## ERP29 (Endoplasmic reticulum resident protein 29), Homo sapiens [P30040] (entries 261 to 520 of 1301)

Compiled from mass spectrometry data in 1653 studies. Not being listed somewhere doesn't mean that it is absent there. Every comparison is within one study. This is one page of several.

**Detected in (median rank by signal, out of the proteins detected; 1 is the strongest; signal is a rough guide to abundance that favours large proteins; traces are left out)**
- OCI-AML5 cells — #400 of 5900 (1 study)
- BT-549 cells — #400 of 5900 (4 studies, 160 to 700)
- SK-MEL-2 cells — #420 of 6600 (1 study)
- mammary xenograft tumor (Homo sapiens with Mus musculus) — #470 of 8100 (1 study)
- CD4+ T cells — #270 of 2700 (5 studies, 120 to 700)
- Ishikawa cells — #390 of 5400 (2 studies, 360 to 410)
- podocytes — #270 of 2700 (2 studies, 270 to 280)
- HSMM-C3 cells — #340 of 4100 (1 study)
- iPSC-derived astrocytes (Homo sapiens with JC polyomavirus) — #460 of 7600 (1 study)
- SK-MEL-239 cells — #360 of 4700 (1 study)
- colon mucosa — #330 of 3700 (4 studies, 310 to 550)
- ovarian tumor — #460 of 7300 (3 studies, 160 to 940)
- MDA-MB-231 cells — #350 of 4100 (40 studies, middle half 260 to 470)
- BT12 cells — #260 of 2400 (1 study)
- GAMG cells — #450 of 7000 (2 studies, 210 to 690)
- cultured cancer cells — #500 of 8300 (1 study)
- SET-2 cells — #420 of 5900 (1 study)
- SNU-387 cells — #440 of 6300 (2 studies, 300 to 570)
- VCaP cells — #440 of 6300 (2 studies, 350 to 530)
- monocytes (Homo sapiens with Zika virus) — #300 of 2800 (1 study)
- H4 neuroglioma cells — #330 of 3500 (1 study)
- pancreatic cancer cell lines — #330 of 3500 (1 study)
- glioblastoma stem cells — #300 of 2900 (2 studies, 190 to 410)
- KGN cells — #360 of 4100 (3 studies, 320 to 520)
- BEAS-2B cells — #280 of 2500 (3 studies, 250 to 620)
- LS180 cells — #580 of 11000 (1 study)
- PEO1 cells — #440 of 6300 (1 study)
- H460 cells — #390 of 4800 (2 studies, 230 to 540)
- hepatocytes — #340 of 3500 (7 studies, 220 to 380)
- LNCaP cells — #400 of 5000 (8 studies, middle half 330 to 470)
- neuroblastoma cells — #220 of 1600 (3 studies, 200 to 600)
- blood neutrophils — #330 of 3500 (10 studies, middle half 240 to 380)
- K562 cells — #440 of 5900 (23 studies, middle half 320 to 630)
- cancer-associated fibroblasts — #470 of 6700 (2 studies, 370 to 560)
- coronary artery endothelial cells — #360 of 3900 (4 studies, 97 to 520)
- A431 cells — #450 of 6200 (4 studies, 300 to 770)
- HAP1 cells — #480 of 7000 (12 studies, middle half 300 to 680)
- endometrial stromal cells — #210 of 1300 (1 study)
- neurons — #440 of 5800 (1 study)
- MEG-01 cells — #500 of 7300 (2 studies, 450 to 540)
- iPSC-derived cardiomyocyte differentiation culture — #390 of 4400 (1 study)
- HFFF-TERT fibroblasts (Homo sapiens with Human betaherpesvirus 5) — #490 of 7000 (2 studies, 410 to 570)
- double-positive cells — #440 of 5800 (1 study)
- CD4+CCR6+ T cells — #410 of 5000 (1 study)
- lung adenocarcinoma cells — #440 of 5600 (3 studies, 94 to 510)
- UPMM2 cells — #320 of 3000 (1 study)
- B-ALL cells — #250 of 1800 (1 study)
- HFF-1 cells — #400 of 4700 (4 studies, 270 to 600)
- iPSC-derived neurons — #480 of 6800 (6 studies, 210 to 830)
- NT2-D1 cells — #410 of 4800 (1 study)
- SH-SY5Y cells — #500 of 7100 (16 studies, middle half 410 to 650)
- DLD-1 cells — #380 of 4200 (8 studies, middle half 310 to 470)
- HBLAK cells — #290 of 2400 (1 study)
- cytotrophoblast progenitor cells — #320 of 2900 (1 study)
- alveolar type 2 epithelial cells — #300 of 2600 (1 study)
- skin fibroblasts — #390 of 4300 (8 studies, middle half 240 to 660)
- Caco-2 cells (Homo sapiens with Severe acute respiratory syndrome coronavirus 2) — #420 of 5100 (4 studies, 280 to 540)
- HUVEC-CS cells — #460 of 5900 (1 study)
- bone marrow mesenchymal stem cells — #380 of 4000 (3 studies, 140 to 1200)
- hepatic stellate cells — #480 of 6400 (1 study)
- iPSC-derived cardiomyocytes — #410 of 4600 (8 studies, middle half 310 to 550)
- blastocyst — #460 of 5800 (1 study)
- astrocytes — #380 of 4000 (3 studies, 320 to 470)
- SW480 cells — #480 of 6500 (9 studies, middle half 400 to 680)
- NCI-H23 cells — #440 of 5400 (2 studies, 260 to 630)
- PNT1A cells — #440 of 5300 (1 study)
- PC-3 cells — #460 of 5800 (10 studies, middle half 360 to 690)
- triple-negative breast cancer cells — #290 of 2300 (1 study)
- KURAMOCHI cells — #430 of 5100 (1 study)
- LS1034 cells — #540 of 7900 (1 study)
- pancreatic cancer cells — #480 of 6300 (3 studies, 140 to 2700)
- peripheral blood leukocytes — #390 of 4100 (1 study)
- 143B cells — #410 of 4500 (1 study)
- T2 cells — #420 of 4700 (1 study)
- HT-1080 cells — #430 of 5000 (5 studies, 350 to 660)
- bladder cancer cell lines — #430 of 4900 (1 study)
- DU145 cells — #480 of 6200 (2 studies, 320 to 640)
- iPSC-derived retinal pigment epithelium — #540 of 7600 (1 study)
- kidney organoids — #380 of 3800 (2 studies, 360 to 410)
- MEL202 R625G-DEG cells — #550 of 7900 (1 study)
- umbilical vein endothelial cells — #400 of 4100 (6 studies, 340 to 600)
- MDA-MB-415 cells — #390 of 4000 (1 study)
- prostate — #310 of 2500 (3 studies, 280 to 340)
- mobilized peripheral blood CD34+ cells — #570 of 8300 (1 study)
- Ewing sarcoma cells — #530 of 7300 (1 study)
- PL-21 cells — #470 of 5700 (1 study)
- pericytes — #500 of 6500 (1 study)
- OECM-1 cells — #510 of 6700 (1 study)
- hTERT RPE-1 cells — #530 of 7100 (3 studies, 520 to 950)
- hematopoietic stem cells — #370 of 3500 (1 study)
- cortical neurons — #290 of 2200 (1 study)
- CD34+ hematopoietic stem/progenitor cells — #520 of 7000 (1 study)
- MRC-5 cells (Homo sapiens with Simian adenovirus Y25 with Severe acute respiratory syndrome coronavirus 2) — #480 of 5900 (1 study)
- SeAx cells — #370 of 3500 (1 study)
- articular chondrocytes — #540 of 7200 (1 study)
- MelJuSo cells — #450 of 5000 (2 studies, 220 to 680)
- testis — #400 of 3900 (2 studies, 380 to 410)
- cervical squamous cell carcinoma cells — #510 of 6300 (1 study)
- bone marrow mesenchymal progenitor cells — #380 of 3500 (1 study)
- OKF6/TERT1 cells — #410 of 4100 (1 study)
- iPS cells — #370 of 3400 (5 studies, 180 to 870)
- terminal ileum — #250 of 1500 (1 study)
- naive pluripotent stem cells — #420 of 4300 (1 study)
- Huh1 cells — #490 of 5900 (2 studies, 260 to 720)
- KG-1a cells — #500 of 6000 (1 study)
- brain organoids (Homo sapiens with Oropouche virus) — #460 of 5200 (1 study)
- ME-1 cells — #490 of 5800 (1 study)
- iPSC-derived neural cells — #590 of 8300 (1 study)
- epidermal keratinocytes — #350 of 2900 (3 studies, 240 to 1600)
- T24 cells — #430 of 4400 (4 studies, 320 to 490)
- telencephalic organoids — #500 of 5900 (1 study)
- dentate gyrus — #450 of 4900 (1 study)
- bone marrow leukemic blasts — #300 of 2200 (1 study)
- MKN45 cells — #320 of 2400 (1 study)
- oral squamous cell carcinoma — #440 of 4600 (1 study)
- pancreatic tumor — #470 of 5100 (4 studies, 440 to 570)
- HPAF-II cells — #340 of 2700 (3 studies, 320 to 570)
- SW480 and SW620 cells — #400 of 3700 (1 study)
- naive B cells — #380 of 3300 (2 studies, 200 to 560)
- SK-N-SH cells — #380 of 3300 (1 study)
- skin tumor — #390 of 3500 (2 studies, 360 to 420)
- luminal progenitor cells — #510 of 5800 (1 study)
- brain microvascular endothelial cells — #460 of 4900 (5 studies, 260 to 570)
- Caco-2 cells — #450 of 4500 (7 studies, 210 to 640)
- pancreatic tumor epithelium — #380 of 3200 (1 study)
- bone marrow stromal cells — #350 of 2800 (2 studies, 280 to 430)
- SD-1 cells — #510 of 5700 (1 study)
- gingival crevicular fluid (Homo sapiens with microbial community) — #330 of 2500 (1 study)
- nasal epithelium ALI culture (Homo sapiens with Severe acute respiratory syndrome coronavirus 2) — #440 of 4300 (1 study)
- AsPC-1 cells — #430 of 4000 (3 studies, 180 to 450)
- A1847 cells — #450 of 4400 (1 study)
- KG-1 cells — #530 of 6000 (1 study)
- EGI-1 cells — #520 of 5800 (1 study)
- neural retina — #200 of 810 (1 study)
- nasal epithelium ALI culture — #450 of 4300 (1 study)
- macrophages — #410 of 3600 (2 studies, 200 to 620)
- NCI-H929 cells — #640 of 8500 (1 study)
- iPSC-derived skeletal muscle cells — #240 of 1200 (1 study)
- tumor pericytes — #520 of 5600 (1 study)
- PSN1 cells — #650 of 8900 (1 study)
- HCC827 cells — #470 of 4500 (2 studies, 260 to 670)
- SF188 cells — #360 of 2800 (1 study)
- OCI-AML3 cells — #460 of 4300 (3 studies, 280 to 610)
- iPSC-derived podocytes — #410 of 3400 (1 study)
- A549 cells (Homo sapiens with Influenza A virus) — #590 of 7100 (4 studies, 70 to 940)
- A549 cells — #550 of 6200 (33 studies, middle half 310 to 650)
- HK-2 cells (Homo sapiens with Severe acute respiratory syndrome coronavirus 2) — #460 of 4300 (1 study)
- Panc-1 cells — #510 of 5300 (9 studies, middle half 400 to 640)
- U1 cells (Homo sapiens with Human immunodeficiency virus 1) — #560 of 6400 (1 study)
- NCI-H1568 cells — #600 of 7200 (1 study)
- blood platelets — #360 of 2600 (4 studies, 240 to 380)
- oocytes — #310 of 1900 (1 study)
- skeletal muscle organoids — #220 of 920 (1 study)
- neuroepithelial stem cells — #400 of 3200 (1 study)
- air-liquid interface bronchial epithelial cultures (Homo sapiens with Rhinovirus C) — #310 of 1900 (1 study)
- Flp-In T-REx 293 cells — #650 of 8300 (1 study)
- imBMEP-A cells — #420 of 3500 (1 study)
- CD34+ bone marrow cells — #460 of 4100 (1 study)
- ileum — #430 of 3500 (1 study)
- giant cell tumor of bone cells — #600 of 7000 (1 study)
- endometrium — #450 of 4000 (1 study)
- A375 cells — #540 of 5600 (16 studies, middle half 330 to 680)
- OVSAHO cells — #510 of 5000 (1 study)
- liver — #490 of 4700 (21 studies, middle half 330 to 570)
- U-87 MG cells — #520 of 5200 (4 studies, 170 to 850)
- adrenal gland — #570 of 6300 (3 studies, 560 to 1100)
- MIA PaCa-2 cells — #520 of 5100 (13 studies, middle half 360 to 600)
- HFFF-TERT fibroblasts — #600 of 6900 (2 studies, 500 to 700)
- sonicate fluid — #380 of 2700 (1 study)
- bone marrow stromal stem cells — #440 of 3700 (1 study)
- ReN-derived astrocytes — #350 of 2300 (1 study)
- hepatocyte spheroids — #410 of 3200 (3 studies, 300 to 530)
- differentiated neural progenitor cells — #560 of 5900 (1 study)
- amniotic fluid cells — #380 of 2700 (1 study)
- MDA-MB-468 cells — #550 of 5600 (5 studies, 480 to 1300)
- buccal epithelial cells — #160 of 440 (1 study)
- metastatic tumor — #340 of 2100 (1 study)
- kidney tubular epithelial cells — #710 of 9200 (1 study)
- SK-N-SH cells (Homo sapiens with Severe acute respiratory syndrome coronavirus 2) — #510 of 4600 (1 study)
- SK-N-BE(2) cells — #600 of 6600 (2 studies, 430 to 770)
- HFFF-TERT fibroblasts (Homo sapiens with Vaccinia virus) — #620 of 6900 (2 studies, 540 to 700)
- HEK293T cells (Homo sapiens with Human immunodeficiency virus 2) — #210 of 820 (1 study)
- pelvis — #550 of 5400 (1 study)
- iPSC-derived neuronal cells — #660 of 7600 (1 study)
- T cells — #460 of 3700 (7 studies, 130 to 1800)
- epidermis of skin equivalent — #460 of 3700 (1 study)
- C1R cells — #360 of 2200 (1 study)
- glioblastoma tumor — #420 of 3100 (1 study)
- 92-1 cells — #410 of 2900 (1 study)
- HEK293T cells — #530 of 4700 (50 studies, middle half 340 to 700)
- SiHa cells — #290 of 1400 (1 study)
- dermal lymphatic endothelial cells — #520 of 4600 (1 study)
- U937 cells — #560 of 5400 (6 studies, 180 to 800)
- H1975 cells — #420 of 3000 (1 study)
- Hs68 cells — #260 of 1200 (1 study)
- HCT116 cells — #560 of 5100 (34 studies, middle half 430 to 780)
- metastatic pancreatic ductal adenocarcinoma tumor — #650 of 7000 (1 study)
- OV81.2 cells — #660 of 7200 (1 study)
- SW1710 cells — #390 of 2500 (1 study)
- SNU-423 cells — #640 of 6600 (1 study)
- nasal mucosa — #500 of 4000 (1 study)
- cortex-derived Silk-Ovarioids — #190 of 580 (1 study)
- cardiac fibroblasts — #450 of 3200 (2 studies, 340 to 560)
- patient-derived glioblastoma cells — #500 of 4100 (1 study)
- RCC4 cells — #630 of 6300 (1 study)
- KM12 cells — #590 of 5500 (2 studies, 340 to 830)
- LM2 cells — #680 of 7400 (1 study)
- ovarian carcinoma — #530 of 4400 (1 study)
- 293T cells (Homo sapiens with Severe acute respiratory syndrome coronavirus 2) — #700 of 7600 (1 study)
- honeycomb cyst airway — #480 of 3500 (1 study)
- ABC-1 cells — #460 of 3300 (1 study)
- bronchial epithelial cells — #490 of 3700 (3 studies, 360 to 1800)
- HFE145 cells — #390 of 2400 (1 study)
- pleura — #600 of 5500 (1 study)
- HEK293A cells — #530 of 4400 (1 study)
- SW620 cells — #580 of 5000 (6 studies, 340 to 1100)
- BPH1 cells — #320 of 1600 (1 study)
- keratinocytes — #520 of 4100 (6 studies, 140 to 1000)
- retina — #520 of 4100 (2 studies, 360 to 680)
- blood serum — #300 of 1300 (1 study)
- SK-N-SH cells (Homo sapiens with West Nile virus) — #460 of 3200 (1 study)
- HEK293T cells (Homo sapiens with Human immunodeficiency virus 1) — #230 of 800 (1 study)
- liver spheroids — #500 of 3700 (2 studies, 330 to 670)
- medulla-derived Silk-Ovarioids — #200 of 580 (1 study)
- cortical organoids — #570 of 4800 (5 studies, 330 to 830)
- bile duct — #560 of 4600 (1 study)
- pancreatic neuroendocrine neoplasm — #690 of 7000 (1 study)
- cartilage chondrocytes — #460 of 3100 (1 study)
- SK-N-SH cells (Homo sapiens with Japanese encephalitis virus) — #470 of 3200 (1 study)
- liver sinusoidal endothelial cells — #690 of 6800 (1 study)
- brown adipocytes — #460 of 3100 (1 study)
- teratoma — #490 of 3400 (1 study)
- TEX cells — #690 of 6800 (1 study)
- epithelium overlying fibroblastic foci — #420 of 2500 (1 study)
- RPE1 cells — #460 of 3000 (6 studies, 230 to 760)
- DKFZ-BT40 cells — #630 of 5600 (1 study)
- renal proximal tubular epithelial cells — #730 of 7500 (1 study)
- craniopharyngioma — #510 of 3600 (1 study)
- HFFF2 cells (Homo sapiens with Human betaherpesvirus 5) — #700 of 6800 (1 study)
- mesenchymal stem cells — #590 of 4800 (4 studies, 230 to 790)
- CFPAC-1 cells — #400 of 2200 (2 studies, 340 to 460)
- articular cartilage — #530 of 3800 (2 studies, 160 to 900)
- mammary epithelial and breast cancer cell lines — #560 of 4300 (1 study)
- glioblastoma — #500 of 3400 (8 studies, middle half 370 to 630)
- epithelial cells — #460 of 2900 (1 study)
- SW1990 cells — #720 of 7000 (1 study)
- HepaRG cells — #400 of 2200 (3 studies, 230 to 490)
- MRC-5 cells — #510 of 3500 (3 studies, 400 to 770)
- ES-2 cells — #600 of 4800 (1 study)
- trophectoderm stem cells — #470 of 3000 (1 study)
- KBM-7 cells — #750 of 7500 (1 study)
- renal proximal tubular epithelial cells (Homo sapiens with BK polyomavirus) — #750 of 7500 (1 study)
- LN-18 cells — #410 of 2300 (1 study)
- RPTEC/TERT1 cells — #500 of 3300 (2 studies, 490 to 510)
- A549 cells (Homo sapiens with Simian adenovirus Y25 with Severe acute respiratory syndrome coronavirus 2) — #690 of 6400 (1 study)
- tumor — #690 of 6200 (1 study)
- cardiac microtissue — #500 of 3300 (1 study)
- platelets — #490 of 3100 (7 studies, 250 to 1000)
- SUM159PT cells — #650 of 5600 (6 studies, 230 to 1100)
- ACHN cells — #510 of 3400 (1 study)